**F1NI07 – Insulin like growth factor binding protein acid labile subunit in Gallus gallus**

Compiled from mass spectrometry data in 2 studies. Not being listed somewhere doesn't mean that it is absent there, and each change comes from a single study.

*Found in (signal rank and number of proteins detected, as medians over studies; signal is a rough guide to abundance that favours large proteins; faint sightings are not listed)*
- blood plasma — no. 66 of 160 (1 study)

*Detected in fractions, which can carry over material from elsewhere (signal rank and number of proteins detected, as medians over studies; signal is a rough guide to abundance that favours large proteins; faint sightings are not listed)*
- egg yolk, extracellular vesicles — no. 42 of 490 (1 study)

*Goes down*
- blood plasma of broiler chickens | severe necrotic enteritis vs control | 1.8× (n=9)